# lptM LPS-assembly lipoprotein LptM, Escherichia coli [P0ADN6]

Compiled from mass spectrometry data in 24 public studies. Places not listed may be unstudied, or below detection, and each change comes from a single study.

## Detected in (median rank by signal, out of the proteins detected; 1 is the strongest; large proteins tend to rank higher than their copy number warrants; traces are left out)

* adhered cells; #430 of 1000 (1 study)
* cultured cells; #910 of 1900 (16 studies, middle half 670 to 1100)
* biofilm; #970 of 1800 (1 study)

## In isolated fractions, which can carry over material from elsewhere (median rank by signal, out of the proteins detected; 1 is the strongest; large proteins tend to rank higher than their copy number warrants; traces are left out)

* cultured cells, extracellular vesicles; #56 of 580 (1 study)
* cultured cells, membranes; #93 of 1300 (1 study)
* cultured cells, outer membrane; #62 of 400 (1 study)
* cultured cells, insoluble fraction; #300 of 1900 (1 study)

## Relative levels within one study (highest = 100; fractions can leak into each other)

* fractions of cultured cells: membrane vesicles 100, membrane vesicles, gradient fraction 8 98, membrane vesicles, gradient fraction 10 81, membrane vesicles, gradient fraction 7 73, down to membrane vesicles, gradient fraction 3 8

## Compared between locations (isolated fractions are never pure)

* Tris/SDS-soluble fraction vs Tris-soluble fraction — Escherichia coli K-12 MG1655 cells grown in LB to early stationary phase — quantified only in SDS-soluble (n=3)
* outer membrane vesicles vs parent whole bacteria — Escherichia coli cultured cells — quantified only in OMVs (n=3)